Title: EFL1 – Elongation factor like GTPase 1, Sus scrofa

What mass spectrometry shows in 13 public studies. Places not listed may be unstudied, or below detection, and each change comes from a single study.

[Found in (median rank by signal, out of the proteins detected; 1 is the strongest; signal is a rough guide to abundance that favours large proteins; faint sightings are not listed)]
pancreatic ductal organoids | no. 1300 of 8300 (1 study)
pituitary gland | no. 1400 of 6400 (1 study)
endometrium | no. 1500 of 5100 (1 study)
oocytes | no. 990 of 1700 (1 study)
IPEC-J2 cells (Sus scrofa with Salmonella enterica) | no. 1100 of 2100 (1 study)
IPEC-J2 cells | no. 1200 of 2000 (1 study)
anterior pituitary cells | no. 2100 of 6400 (1 study)
pancreas | no. 2300 of 6500 (2 studies, 2200 to 2400)
stomach fundus | no. 1400 of 2400 (1 study)
lung | no. 2200 of 6100 (1 study)
cecum | no. 2200 of 3500 (1 study)
granulosa cells | no. 2100 of 3100 (1 study)
jejunum | no. 2200 of 3500 (1 study)
right ventricle | no. 3400 of 5000 (1 study)
liver | no. 3600 of 5600 (1 study)
left ventricle | no. 3500 of 5000 (1 study)